Felis catus Heat shock protein 90 alpha family class A member 1 (HSP90AA1)

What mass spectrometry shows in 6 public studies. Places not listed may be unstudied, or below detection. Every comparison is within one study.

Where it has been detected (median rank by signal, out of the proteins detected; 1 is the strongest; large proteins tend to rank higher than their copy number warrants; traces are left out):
  oocytes; #19 of 3200 (1 study)
  renal cortex; #23 of 2600 (1 study)
  renal medulla; #26 of 2400 (1 study)
  brain; #28 of 1300 (1 study)
  heart; #81 of 530 (1 study)
  blood serum; #220 of 1600 (1 study)
  skeletal muscle; #920 of 2100 (1 study)
  connective tissue; #1000 of 1800 (1 study)